Small molecules identified in raw pork (Sus scrofa)

Frozen raw pork was extracted with ethanol and analysed by reverse-phase liquid chromatography with tandem mass spectrometry in positive ion mode. Compounds were named by matching fragment spectra to reference libraries, as part of a broad food survey.

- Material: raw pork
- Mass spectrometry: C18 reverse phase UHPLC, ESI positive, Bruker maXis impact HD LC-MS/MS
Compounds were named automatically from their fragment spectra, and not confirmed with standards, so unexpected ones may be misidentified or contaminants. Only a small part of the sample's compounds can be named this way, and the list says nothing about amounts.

- Carnitine
- Carnosine
- Phenylalanine
- Riboflavin
- Tryptophan
- Tyrosine

Carnitine and the histidine dipeptide carnosine are abundant in skeletal muscle and are typical markers of meat.